**Compounds identified in field-picked strawberries by LC-MS/MS**

Strawberries (Fragaria x ananassa) were picked directly from a field, washed, refrigerated and then extracted for liquid chromatography–tandem mass spectrometry as part of a survey of foods. Compound names come from matching fragment spectra against reference libraries, which captures only a small part of the fruit's chemistry.

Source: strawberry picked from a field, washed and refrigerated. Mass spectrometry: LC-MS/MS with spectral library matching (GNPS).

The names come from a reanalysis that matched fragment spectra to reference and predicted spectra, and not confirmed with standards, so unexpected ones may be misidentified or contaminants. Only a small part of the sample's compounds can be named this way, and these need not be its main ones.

* 5-Methyltetrahydrofolic acid
* Citric acid
* Ellagic acid
* Fluopyram
* Phosphocholine
* Tryptophan

Ellagic acid comes from the ellagitannins typical of strawberry, and 5-methyltetrahydrofolate is the main natural folate form, which strawberries supply in notable amounts. Fluopyram is an agricultural fungicide, so its detection points to a spray residue that survived washing, not a compound the plant makes.